== Arabidopsis thaliana HDC1 Zinc finger CCCH domain protein ==

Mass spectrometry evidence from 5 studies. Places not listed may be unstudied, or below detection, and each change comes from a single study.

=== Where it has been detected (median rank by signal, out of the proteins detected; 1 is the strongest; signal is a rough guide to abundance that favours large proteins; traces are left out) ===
seed — rank 2500 of 7800 (1 study)
shoot — rank 2500 of 3700 (1 study)
root — rank 3000 of 4800 (1 study)
whole plant — rank 5500 of 10000 (1 study)

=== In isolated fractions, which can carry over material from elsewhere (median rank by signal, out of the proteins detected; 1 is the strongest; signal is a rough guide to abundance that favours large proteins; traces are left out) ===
leaf nuclei, nuclear extract — rank 220 of 1600 (1 study)

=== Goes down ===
seeds of Arabidopsis thaliana accession Cvi-0; imbibed (48 h) vs after-ripened seeds, monosomal fraction: 1.8x (n=3)